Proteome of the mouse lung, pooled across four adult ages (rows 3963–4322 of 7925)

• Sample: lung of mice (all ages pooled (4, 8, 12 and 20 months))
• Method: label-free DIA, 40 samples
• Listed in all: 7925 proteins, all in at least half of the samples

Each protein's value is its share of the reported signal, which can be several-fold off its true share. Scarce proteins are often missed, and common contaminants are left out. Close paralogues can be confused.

Gene,Accession,Protein name,Amount (ppm),Seen in
Bbs2,Q9CWF6,BBSome complex member BBS2,15,40/40
Timm8b,P62077,Mitochondrial import inner membrane translocase subunit Tim8 B,15,40/40
Vrk3,Q8K3G5,Serine/threonine-protein kinase VRK3,15,40/40
Naa10,Q9QY36,N-alpha-acetyltransferase 10,15,40/40
Rftn1,Q6A0D4,Raftlin,15,40/40
Dnajc19,Q9CQV7,Mitochondrial import inner membrane translocase subunit TIM14,15,39/40
Ube2r2,Q6ZWZ2,Ubiquitin-conjugating enzyme E2 R2,15,40/40
Enoph1,Q8BGB7,Enolase-phosphatase E1,15,40/40
Stat2,Q9WVL2,Signal transducer and activator of transcription 2,15,40/40
Txn2,P97493,"Thioredoxin, mitochondrial",15,40/40
Fam98a,Q3TJZ6,Protein FAM98A,15,40/40
Samd9l,Q69Z37,Sterile alpha motif domain-containing protein 9-like,15,40/40
Cimap1b,Q5M8M2,Ciliary microtubule associated protein 1B,15,40/40
Csnk1g3,Q8C4X2,Casein kinase I isoform gamma-3,15,40/40
Setd7,Q8VHL1,Histone-lysine N-methyltransferase SETD7,15,40/40
Ighv4-1,A0A075B5R5,Immunoglobulin heavy variable 4-1,15,39/40
Thoc3,Q8VE80,THO complex subunit 3,15,40/40
Dusp23,Q6NT99,Dual specificity protein phosphatase 23,15,40/40
Tdrd3,Q91W18,Tudor domain-containing protein 3,15,40/40
Hdhd3,Q9CYW4,Haloacid dehalogenase-like hydrolase domain-containing protein 3,15,40/40
Ybx3,Q9JKB3,Y-box-binding protein 3,15,40/40
Slc44a3,Q921V7,Choline transporter-like protein 3,15,40/40
Cryzl1,Q921W4,Quinone oxidoreductase-like protein 1,15,40/40
Sash1,P59808,SAM and SH3 domain-containing protein 1,15,40/40
Htatip2,Q9Z2G9,Protein HTATIP2,15,40/40
Nudt9,Q8BVU5,"ADP-ribose pyrophosphatase, mitochondrial",15,40/40
Arrdc1,Q99KN1,Arrestin domain-containing protein 1,15,40/40
Dnah5,Q8VHE6,Dynein axonemal heavy chain 5,15,40/40
Poldip2,Q91VA6,Polymerase delta-interacting protein 2,14,40/40
Cyp51a1,Q8K0C4,Lanosterol 14-alpha demethylase,14,40/40
Angpt2,O35608,Angiopoietin-2,14,40/40
Arsb,P50429,Arylsulfatase B,14,40/40
Calcoco1,Q8CGU1,Calcium-binding and coiled-coil domain-containing protein 1,14,40/40
Map4k5,Q8BPM2,Mitogen-activated protein kinase kinase kinase kinase 5,14,40/40
Arpp19,P56212,cAMP-regulated phosphoprotein 19,14,40/40
Sh3bp4,Q921I6,SH3 domain-binding protein 4,14,40/40
Hspa14,Q99M31,Heat shock 70 kDa protein 14,14,40/40
Slpi,P97430,Antileukoproteinase,14,39/40
Tex264,E9Q137,Testis-expressed protein 264 homolog,14,40/40
Usp46,P62069,Ubiquitin carboxyl-terminal hydrolase 46,14,40/40
Bloc1s5,Q8R015,Biogenesis of lysosome-related organelles complex 1 subunit 5,14,40/40
Cdc42bpa,Q3UU96,Serine/threonine-protein kinase MRCK alpha,14,40/40
Stam2,O88811,Signal transducing adapter molecule 2,14,40/40
Selenoo,Q9DBC0,"Protein adenylyltransferase SelO, mitochondrial",14,40/40
Ldhd,Q7TNG8,"Probable D-lactate dehydrogenase, mitochondrial",14,40/40
Ncbp2,Q9CQ49,Nuclear cap-binding protein subunit 2,14,40/40
Dnajb6,O54946,DnaJ homolog subfamily B member 6,14,40/40
Dus3l,Q91XI1,tRNA-dihydrouridine(47) synthase [NAD(P)(+)]-like,14,40/40
Gm49416,A0A087WRC2,"Predicted gene, 49416",14,40/40
Srgap2,Q91Z67,SLIT-ROBO Rho GTPase-activating protein 2,14,40/40
Gstm4,Q8R5I6,Glutathione S-transferase Mu 4,14,40/40
Tapt1,Q4VBD2,Transmembrane anterior posterior transformation protein 1,14,40/40
Rbm17,Q8JZX4,Splicing factor 45,14,40/40
Aldh18a1,Q9Z110,Delta-1-pyrroline-5-carboxylate synthase,14,40/40
Col4a5,F7CK55,"Collagen, type IV, alpha 5",14,40/40
Micu1,Q8VCX5,"Calcium uptake protein 1, mitochondrial",14,40/40
Bak1,O08734,Bcl-2 homologous antagonist/killer,14,40/40
Igkv12-41,P01635,Immunoglobulin kappa chain variable 12-41,14,40/40
Yme1l1,O88967,ATP-dependent zinc metalloprotease YME1L1,14,40/40
Rabl6,Q5U3K5,Rab-like protein 6,14,40/40
Pkp3,Q9QY23,Plakophilin-3,14,40/40
Rpa3,Q9CQ71,Replication protein A 14 kDa subunit,14,40/40
Elp3,Q9CZX0,Elongator complex protein 3,14,40/40
Ptprk,P35822,Receptor-type tyrosine-protein phosphatase kappa,14,40/40
Phyhd1,Q9DB26,Phytanoyl-CoA dioxygenase domain-containing protein 1,14,40/40
Znf326,O88291,DBIRD complex subunit ZNF326,14,40/40
Dgke,Q9R1C6,Diacylglycerol kinase epsilon,14,40/40
Rit1,P70426,GTP-binding protein Rit1,14,40/40
Tubb2b,Q9CWF2,Tubulin beta-2B chain,14,40/40
Usp6nl,Q80XC3,USP6 N-terminal-like protein,14,40/40
Ifit3,Q64345,Interferon-induced protein with tetratricopeptide repeats 3,14,40/40
Lrch4,Q921G6,Leucine-rich repeat and calponin homology domain-containing protein 4,14,40/40
Zc3h15,Q3TIV5,Zinc finger CCCH domain-containing protein 15,14,40/40
Mtmr10,Q7TPM9,Myotubularin-related protein 10,14,40/40
Stx6,Q9JKK1,Syntaxin-6,14,40/40
Tcof1,O08784,Treacle protein,14,40/40
Wipi2,Q80W47,WD repeat domain phosphoinositide-interacting protein 2,14,40/40
Exoc6b,A6H5Z3,Exocyst complex component 6B,14,40/40
Tex2,Q6ZPJ0,Testis-expressed protein 2,14,40/40
Nlrx1,Q3TL44,NLR family member X1,14,40/40
Slc9a6,A1L3P4,Sodium/hydrogen exchanger 6,14,40/40
Kit,P05532,Mast/stem cell growth factor receptor Kit,14,40/40
Slc30a9,Q5IRJ6,"Proton-coupled zinc antiporter SLC30A9, mitochondrial",14,39/40
Serpina3n,Q91WP6,Serine protease inhibitor A3N,14,40/40
Oga,Q9EQQ9,Protein O-GlcNAcase,14,40/40
Naglu,O88325,Alpha-N-acetylglucosaminidase,14,40/40
Mvk,Q9R008,Mevalonate kinase,14,40/40
Mix23,Q8R3Q6,Protein MIX23,14,40/40
Rbm6,Q3ULB0,RNA-binding motif protein 6,14,40/40
Ubqln4,Q99NB8,Ubiquilin-4,14,40/40
Pcbp3,P57722,Poly(rC)-binding protein 3,14,40/40
Atg4b,Q8BGE6,Cysteine protease ATG4B,14,40/40
Ropn1l,Q9EQ00,Ropporin-1-like protein,14,40/40
Slco3a1,Q8R3L5,Solute carrier organic anion transporter family member 3A1,14,40/40
Scfd2,Q8BTY8,Sec1 family domain-containing protein 2,14,40/40
Mien1,Q9CQ86,Migration and invasion enhancer 1,14,21/40
Dennd4c,A6H8H2,DENN domain-containing protein 4C,14,40/40
Itga9,B8JK39,Integrin alpha-9,14,40/40
Itfg1,Q99KW9,T-cell immunomodulatory protein,14,40/40
Ppig,A2AR02,Peptidyl-prolyl cis-trans isomerase G,14,40/40
Arhgap25,Q8BYW1,Rho GTPase-activating protein 25,14,40/40
Selenom,Q8VHC3,Selenoprotein M,14,36/40
Ralgapb,Q8BQZ4,Ral GTPase-activating protein subunit beta,14,40/40
Sh3kbp1,Q8R550,SH3 domain-containing kinase-binding protein 1,14,40/40
Sptlc1,O35704,Serine palmitoyltransferase 1,14,40/40
Chadl,E9Q7T7,Chondroadherin-like protein,14,36/40
C4bpa,P08607,C4b-binding protein,14,40/40
Ap1s3,Q7TN05,AP-1 complex subunit sigma-3,14,40/40
Srek1,Q8BZX4,Splicing regulatory glutamine/lysine-rich protein 1,14,39/40
Cyba,Q61462,Cytochrome b-245 light chain,14,40/40
Cbl,P22682,E3 ubiquitin-protein ligase CBL,14,40/40
Pdgfrb,P05622,Platelet-derived growth factor receptor beta,14,40/40
Wdr44,Q6NVE8,WD repeat-containing protein 44,14,40/40
Muc5b,E9Q5I3,"Mucin 5, subtype B, tracheobronchial",14,40/40
Tmem126a,Q9D8Y1,Transmembrane protein 126A,14,37/40
Spg21,Q9CQC8,Maspardin,14,40/40
Casp1,P29452,Caspase-1,14,40/40
Entpd5,Q9WUZ9,Ectonucleoside triphosphate diphosphohydrolase 5,14,40/40
Cyp4v2,Q9DBW0,Cytochrome P450 4V2,14,40/40
Slc9a1,Q61165,Sodium/hydrogen exchanger 1,14,40/40
Cfap46,E9Q2C0,Cilia and flagella-associated protein 46,14,40/40
Rilpl1,Q9JJC6,RILP-like protein 1,14,40/40
Trmt5,Q9D0C4,tRNA (guanine(37)-N(1))-methyltransferase,14,40/40
Dffa,O54786,DNA fragmentation factor subunit alpha,14,40/40
Rab31,Q921E2,Ras-related protein Rab-31,14,40/40
Carm1,Q9WVG6,Histone-arginine methyltransferase CARM1,14,40/40
Pnpt1,Q8K1R3,"Polyribonucleotide nucleotidyltransferase 1, mitochondrial",14,40/40
Scyl2,Q8CFE4,SCY1-like protein 2,14,40/40
Mrpl45,Q9D0Q7,Large ribosomal subunit protein mL45,14,40/40
Vnn1,Q9Z0K8,Pantetheinase,14,40/40
Abcc1,O35379,Multidrug resistance-associated protein 1,14,40/40
Bacc1,Q9DCT6,BPTF-associated chromatin complex component 1,14,40/40
Heca,Q3V1N5,"Hdc homolog, cell cycle regulator",14,40/40
Gbp3,Q61107,Guanylate-binding protein 3,14,40/40
Kctd10,Q922M3,BTB/POZ domain-containing adapter for CUL3-mediated RhoA degradation protein 3,14,40/40
Rabep1,O35551,Rab GTPase-binding effector protein 1,14,40/40
Ring1,O35730,E3 ubiquitin-protein ligase RING1,14,40/40
Plekha5,E9Q6H8,"Pleckstrin homology domain-containing, family A member 5",14,40/40
Ctdspl,P58465,CTD small phosphatase-like protein,14,40/40
Fkbp10,Q61576,Peptidyl-prolyl cis-trans isomerase FKBP10,14,40/40
Dnah12,Q3V0Q1,Dynein axonemal heavy chain 12,14,32/40
Fut11,Q8BHC9,GDP-fucose protein O-fucosyltransferase 4,14,40/40
Eif2ak2,Q03963,"Interferon-induced, double-stranded RNA-activated protein kinase",14,40/40
Trip11,E9Q512,Thyroid hormone receptor interactor 11,14,40/40
Dynlrb2,Q9DAJ5,Dynein light chain roadblock-type 2,14,40/40
Slc23a2,Q9EPR4,Solute carrier family 23 member 2,14,40/40
Fam114a2,Q8VE88,Protein FAM114A2,14,40/40
Szrd1,Q6NXN1,SUZ RNA-binding domain-containing,14,40/40
Acsf3,Q3URE1,"Malonate--CoA ligase ACSF3, mitochondrial",14,40/40
Amacr,O09174,Alpha-methylacyl-CoA racemase,14,40/40
Tspan14,Q8QZY6,Tetraspanin-14,14,40/40
Map7,O88735,Ensconsin,14,40/40
Rbm42,Q91V81,RNA-binding protein 42,14,40/40
Wdr48,Q8BH57,WD repeat-containing protein 48,14,40/40
Cyp39a1,Q9JKJ9,24-hydroxycholesterol 7-alpha-hydroxylase,14,40/40
Ipo9,Q91YE6,Importin-9,14,40/40
Ptrh2,Q8R2Y8,"Peptidyl-tRNA hydrolase 2, mitochondrial",14,40/40
Abcb8,Q9CXJ4,Mitochondrial potassium channel ATP-binding subunit,14,40/40
Rusf1,Q91W34,RUS family member 1,14,40/40
Rptor,Q8K4Q0,Regulatory-associated protein of mTOR,14,40/40
Fbxo2,Q80UW2,F-box only protein 2,14,40/40
Tigar,Q8BZA9,"Fructose-2,6-bisphosphatase TIGAR",14,40/40
Rhot2,Q8JZN7,Mitochondrial Rho GTPase 2,14,40/40
Fam120c,Q8C3F2,Constitutive coactivator of PPAR-gamma-like protein 2,14,40/40
Akt2,Q60823,RAC-beta serine/threonine-protein kinase,14,40/40
Hebp1,Q9R257,Heme-binding protein 1,14,40/40
Rnf2,Q9CQJ4,E3 ubiquitin-protein ligase RING2,14,40/40
Hk3,Q3TRM8,Hexokinase-3,14,40/40
Rgs10,Q9CQE5,Regulator of G-protein signaling 10,14,40/40
Ntn1,O09118,Netrin-1,14,40/40
Znf638,Q61464,Zinc finger protein 638,14,40/40
Lrrc25,Q8K1T1,Leucine-rich repeat-containing protein 25,14,39/40
Prpf40a,Q9R1C7,Pre-mRNA-processing factor 40 homolog A,14,40/40
Sqstm1,Q64337,Sequestosome-1,14,40/40
Gtf3c5,Q8R2T8,General transcription factor 3C polypeptide 5,14,40/40
Brix1,Q9DCA5,Ribosome biogenesis protein BRX1 homolog,14,40/40
Rtn2,O70622,Reticulon-2,14,40/40
Lrrc8a,Q80WG5,Volume-regulated anion channel subunit LRRC8A,14,40/40
Cnot3,Q8K0V4,CCR4-NOT transcription complex subunit 3,14,40/40
Nme7,Q9QXL8,Nucleoside diphosphate kinase homolog 7,14,40/40
Nup62,Q63850,Nuclear pore glycoprotein p62,14,40/40
Cd14,P10810,Monocyte differentiation antigen CD14,14,40/40
Cobl,Q5NBX1,Protein cordon-bleu,14,40/40
Nrbp2,Q91V36,Nuclear receptor-binding protein 2,14,40/40
Tubgcp2,Q921G8,Gamma-tubulin complex component 2,14,40/40
Cnot9,Q9JKY0,CCR4-NOT transcription complex subunit 9,14,40/40
Ednrb,P48302,Endothelin receptor type B,14,40/40
Thoc6,Q5U4D9,THO complex subunit 6 homolog,13,40/40
B4galt1,P15535,"Beta-1,4-galactosyltransferase 1",13,40/40
Ubr2,Q6WKZ8,E3 ubiquitin-protein ligase UBR2,13,40/40
Nup50,Q9JIH2,Nuclear pore complex protein Nup50,13,40/40
1700037H04Rik,F8WIU1,RIKEN cDNA 1700037H04 gene,13,38/40
Exosc10,P56960,Exosome complex component 10,13,40/40
Mcm3,P25206,DNA replication licensing factor MCM3,13,40/40
Ppp2r2d,Q925E7,Serine/threonine-protein phosphatase 2A 55 kDa regulatory subunit B delta isoform,13,40/40
Sypl,D6RFU9,Synaptophysin-like protein,13,20/40
Rtn1,Q8K0T0,Reticulon-1,13,40/40
Trmt61a,Q80XC2,tRNA (adenine(58)-N(1))-methyltransferase catalytic subunit TRMT61A,13,39/40
Exosc9,Q9JHI7,Exosome complex component RRP45,13,40/40
Igkv14-126,A0A075B5K0,Immunoglobulin kappa variable 14-126,13,34/40
Spa17,Q62252,Sperm surface protein Sp17,13,40/40
Efnb2,P52800,Ephrin-B2,13,40/40
Tpk1,Q9R0M5,Thiamine pyrophosphokinase 1,13,40/40
Gtf3c3,Q3TMP1,"General transcription factor IIIC, polypeptide 3",13,40/40
Cd99,Q8VCN6,CD99 antigen,13,24/40
Prkch,P23298,Protein kinase C eta type,13,40/40
Mcm4,P49717,DNA replication licensing factor MCM4,13,40/40
Sipa1l1,Q8C0T5,Signal-induced proliferation-associated 1-like protein 1,13,40/40
Cpsf1,Q9EPU4,Cleavage and polyadenylation specificity factor subunit 1,13,40/40
Odr4,Q4PJX1,Protein odr-4 homolog,13,40/40
Lrp2,A2ARV4,Low-density lipoprotein receptor-related protein 2,13,40/40
Nubp2,Q9R061,Cytosolic Fe-S cluster assembly factor NUBP2,13,40/40
Mpeg1,A1L314,Macrophage-expressed gene 1 protein,13,40/40
Cog5,Q8C0L8,Conserved oligomeric Golgi complex subunit 5,13,40/40
Golga5,Q9QYE6,Golgin subfamily A member 5,13,40/40
Dr1,Q91WV0,Protein Dr1,13,39/40
Nt5c3b,Q3UFY7,7-methylguanosine phosphate-specific 5'-nucleotidase,13,40/40
Stx17,Q9D0I4,Syntaxin-17,13,40/40
Hmbs,P22907,Porphobilinogen deaminase,13,40/40
Tor1aip2,Q8BYU6,Torsin-1A-interacting protein 2,13,40/40
Smtnl2,Q8CI12,Smoothelin-like protein 2,13,40/40
Rhbdf1,Q6PIX5,Inactive rhomboid protein 1,13,40/40
Cap2,Q9CYT6,Adenylyl cyclase-associated protein 2,13,40/40
Nup37,Q9CWU9,Nucleoporin Nup37,13,40/40
Ogfr,Q99PG2,Opioid growth factor receptor,13,40/40
Snapin,Q9Z266,SNARE-associated protein Snapin,13,40/40
Sh3tc1,G3X9F6,SH3 domain and tetratricopeptide repeats 1,13,40/40
Mrps34,Q9JIK9,Small ribosomal subunit protein mS34,13,40/40
Itga7,Q61738,Integrin alpha-7,13,40/40
Ift172,Q6VH22,Intraflagellar transport protein 172 homolog,13,40/40
Lrrn4,P59383,Leucine-rich repeat neuronal protein 4,13,40/40
Trappc1,Q5NCF2,Trafficking protein particle complex subunit 1,13,40/40
Derl2,Q8BNI4,Derlin-2,13,40/40
Nde1,Q9CZA6,Nuclear distribution protein nudE homolog 1,13,40/40
Mtmr3,Q8K296,"Phosphatidylinositol-3,5-bisphosphate 3-phosphatase MTMR3",13,40/40
Leprot,O89013,Leptin receptor gene-related protein,13,40/40
Lrrk2,Q5S006,Leucine-rich repeat serine/threonine-protein kinase 2,13,40/40
Myo1f,P70248,Unconventional myosin-If,13,40/40
Fbxo4,Q8CHQ0,F-box only protein 4,13,40/40
Mpp7,Q8BVD5,MAGUK p55 subfamily member 7,13,40/40
Slc27a3,O88561,Long-chain fatty acid transport protein 3,13,40/40
Pam16,Q9CQV1,Mitochondrial import inner membrane translocase subunit TIM16,13,40/40
Slc4a2,P13808,Anion exchange protein 2,13,40/40
Ube2a,Q9Z255,Ubiquitin-conjugating enzyme E2 A,13,40/40
Relch,Q148V7,RAB11-binding protein RELCH,13,40/40
2200002D01Rik,Q9D809,RIKEN cDNA 2200002D01 gene,13,27/40
Tmcc3,Q8R310,Transmembrane and coiled-coil domain protein 3,13,40/40
Selenos,Q9BCZ4,Selenoprotein S,13,40/40
Foxp1,P58462,Forkhead box protein P1,13,40/40
Gnpnat1,Q9JK38,Glucosamine 6-phosphate N-acetyltransferase,13,40/40
Rbm22,Q8BHS3,Pre-mRNA-splicing factor RBM22,13,40/40
Slc14a1,Q8VHL0,Urea transporter 1,13,38/40
Dnm1,P39053,Dynamin-1,13,40/40
Cdh11,P55288,Cadherin-11,13,40/40
Epb41l4b,Q9JMC8,Band 4.1-like protein 4B,13,40/40
Gtf2b,P62915,Transcription initiation factor IIB,13,40/40
Prr15l,Q8JZM2,Proline-rich protein 15-like protein,13,37/40
Ppp6r2,Q8R3Q2,Serine/threonine-protein phosphatase 6 regulatory subunit 2,13,40/40
Lhfpl6,Q8BM86,LHFPL tetraspan subfamily member 6 protein,13,40/40
Birc6,O88738,Dual E2 ubiquitin-conjugating enzyme/E3 ubiquitin-protein ligase BIRC6,13,40/40
Gk,Q64516,Glycerol kinase,13,40/40
Pbx1,P41778,Pre-B-cell leukemia transcription factor 1,13,40/40
Icmt,Q9EQK7,Protein-S-isoprenylcysteine O-methyltransferase,13,40/40
Bcl2l1,Q64373,Bcl-2-like protein 1,13,40/40
Nelfcd,Q922L6,Negative elongation factor D,13,40/40
Nfkbia,Q9Z1E3,NF-kappa-B inhibitor alpha,13,40/40
Cd55,Q61475,"Complement decay-accelerating factor, GPI-anchored",13,40/40
H2-DMb2,Q31099,H2-M beta 2,13,40/40
Coq3,Q8BMS4,"Ubiquinone biosynthesis O-methyltransferase, mitochondrial",13,40/40
Arrb2,Q91YI4,Beta-arrestin-2,13,40/40
Dync2h1,Q45VK7,Cytoplasmic dynein 2 heavy chain 1,13,40/40
Leo1,Q5XJE5,RNA polymerase-associated protein LEO1,13,28/40
Ggcx,Q9QYC7,Vitamin K-dependent gamma-carboxylase,13,40/40
Tsc2,Q61037,Tuberin,13,40/40
Htt,P42859,Huntingtin,13,40/40
Letmd1,Q924L1,LETM1 domain-containing protein 1,13,40/40
Alkbh3,Q8K1E6,Alpha-ketoglutarate-dependent dioxygenase alkB homolog 3,13,40/40
Slc7a10,P63115,Asc-type amino acid transporter 1,13,40/40
Zc3h4,Q6ZPZ3,Zinc finger CCCH domain-containing protein 4,13,40/40
2210010C04Rik,Q9CPN9,RIKEN cDNA 2210010C04 gene,13,36/40
Pi4k2a,Q2TBE6,Phosphatidylinositol 4-kinase type 2-alpha,13,40/40
Clec2d,Q91V08,C-type lectin domain family 2 member D,13,40/40
Eri3,Q8C460,ERI1 exoribonuclease 3,13,39/40
Bckdk,O55028,Branched-chain alpha-ketoacid dehydrogenase kinase,13,40/40
Mmgt1,Q8K273,ER membrane protein complex subunit 5,13,40/40
Ca5b,Q9QZA0,"Carbonic anhydrase 5B, mitochondrial",13,40/40
Cracdl,E9Q3M9,Capping protein-inhibiting regulator of actin-like,13,40/40
H2bc12,Q8CGP1,Histone H2B type 1-K,13,29/40
Rassf2,Q8BMS9,Ras association domain-containing protein 2,13,40/40
Tnfaip8l2,Q9D8Y7,Tumor necrosis factor alpha-induced protein 8-like protein 2,13,40/40
Pgghg,Q8BP56,Protein-glucosylgalactosylhydroxylysine glucosidase,13,40/40
Iba57,Q8CAK1,"Iron-sulfur cluster assembly factor IBA57, mitochondrial",13,40/40
C1s1,Q8CG14,Complement C1s-1 subcomponent,13,40/40
Prodh,Q9WU79,"Proline dehydrogenase 1, mitochondrial",13,40/40
Pla2g6,P97819,85/88 kDa calcium-independent phospholipase A2,13,40/40
Tbck,Q8BM85,TBC domain-containing protein kinase-like protein,13,40/40
Golga3,P55937,Golgin subfamily A member 3,13,40/40
Plekha1,Q8BUL6,Pleckstrin homology domain-containing family A member 1,13,40/40
Mgat1,P27808,"Alpha-1,3-mannosyl-glycoprotein 2-beta-N-acetylglucosaminyltransferase",13,40/40
Ints3,Q7TPD0,Integrator complex subunit 3,13,40/40
Edc3,Q8K2D3,Enhancer of mRNA-decapping protein 3,13,40/40
Sorbs2,Q3UTJ2,Sorbin and SH3 domain-containing protein 2,13,40/40
Plat,P11214,Tissue-type plasminogen activator,13,40/40
Ncam1,P13595,Neural cell adhesion molecule 1,13,40/40
Zc3h7b,F8VPP8,Zinc finger CCCH type-containing 7B,13,40/40
Tcaf2,Q921K8,TRPM8 channel-associated factor 2,13,40/40
Adcy9,P51830,Adenylate cyclase type 9,13,40/40
Luc7l,Q9CYI4,Putative RNA-binding protein Luc7-like 1,13,40/40
Ddx3y,Q62095,ATP-dependent RNA helicase DDX3Y,13,40/40
Elapor1,A2AFS3,Endosome/lysosome-associated apoptosis and autophagy regulator 1,12,40/40
Otud6b,Q8K2H2,Deubiquitinase OTUD6B,12,40/40
Cdk13,Q69ZA1,Cyclin-dependent kinase 13,12,40/40
Ralgapa1,Q6GYP7,Ral GTPase-activating protein subunit alpha-1,12,40/40
Prkar1b,P12849,cAMP-dependent protein kinase type I-beta regulatory subunit,12,40/40
Cdk2ap1,O35207,Cyclin-dependent kinase 2-associated protein 1,12,40/40
Dennd10,Q9D8N2,DENN domain-containing protein 10,12,40/40
Rnf31,Q924T7,E3 ubiquitin-protein ligase RNF31,12,40/40
Cpne2,P59108,Copine-2,12,40/40
Ttl,P38585,Tubulin--tyrosine ligase,12,40/40
Ppp1r9b,Q6R891,Neurabin-2,12,40/40
Bccip,Q9CWI3,BRCA2 and CDKN1A-interacting protein,12,40/40
Stbd1,Q8C7E7,Starch-binding domain-containing protein 1,12,40/40
Q91Z58,Q91Z58,Uncharacterized protein C6orf132 homolog,12,40/40
Iws1,Q8C1D8,Protein IWS1 homolog,12,40/40
H2-Q8,P14430,"H-2 class I histocompatibility antigen, Q8 alpha chain",12,40/40
Mcpt8,P43430,Mast cell protease 8,12,39/40
Cdr2l,A2A6T1,Cerebellar degeneration-related protein 2-like,12,39/40
Mcm5,P49718,DNA replication licensing factor MCM5,12,40/40
Thbs3,Q05895,Thrombospondin-3,12,40/40
Atp11c,Q9QZW0,Phospholipid-transporting ATPase 11C,12,40/40
Marchf5,Q3KNM2,E3 ubiquitin-protein ligase MARCHF5,12,40/40
Brox,Q8K2Q7,BRO1 domain-containing protein BROX,12,40/40
Plekha2,Q9ERS5,Pleckstrin homology domain-containing family A member 2,12,40/40
RO60,O08848,RNA-binding protein Ro60,12,40/40
Pdk1,Q8BFP9,"[Pyruvate dehydrogenase (acetyl-transferring)] kinase isozyme 1, mitochondrial",12,40/40
Yif1b,Q9CX30,Protein YIF1B,12,40/40
Syn2,Q64332,Synapsin-2,12,40/40
Hdhd5,Q91WM2,Haloacid dehalogenase-like hydrolase domain-containing 5,12,40/40
Arg2,O08691,"Arginase-2, mitochondrial",12,39/40
Cpb2,Q9JHH6,Carboxypeptidase B2,12,36/40
Pex14,Q9R0A0,Peroxisomal membrane protein PEX14,12,40/40
Safb2,Q80YR5,Scaffold attachment factor B2,12,40/40
Rbm7,Q9CQT2,RNA-binding protein 7,12,40/40
Basp1,Q91XV3,Brain acid soluble protein 1,12,40/40
Nt5dc2,A0A2I3BR81,5'-nucleotidase domain-containing 2,12,40/40
Nbeal1,E9PYP2,Neurobeachin-like 1,12,40/40
Rarres2,Q9DD06,Retinoic acid receptor responder protein 2,12,40/40
Commd4,Q9CQ02,COMM domain-containing protein 4,12,40/40
Tspan31,Q9CQ88,Tetraspanin-31,12,40/40
Stx18,Q8VDS8,Syntaxin-18,12,40/40
Aspa,Q8R3P0,Aspartoacylase,12,40/40
Atg5,Q99J83,Autophagy protein 5,12,40/40
Dmac2l,Q9CRA7,"ATP synthase subunit s, mitochondrial",12,40/40
Mgl2,Q8JZN1,Macrophage galactose N-acetyl-galactosamine-specific lectin 2,12,40/40
Nudcd3,Q8R1N4,NudC domain-containing protein 3,12,40/40
Bnip2,O54940,BCL2/adenovirus E1B 19 kDa protein-interacting protein 2,12,40/40
Chchd6,Q91VN4,MICOS complex subunit Mic25,12,40/40
Naa25,Q8BWZ3,"N-alpha-acetyltransferase 25, NatB auxiliary subunit",12,40/40
Xpnpep3,B7ZMP1,Xaa-Pro aminopeptidase 3,12,40/40
Agpat5,Q9D1E8,1-acyl-sn-glycerol-3-phosphate acyltransferase epsilon,12,40/40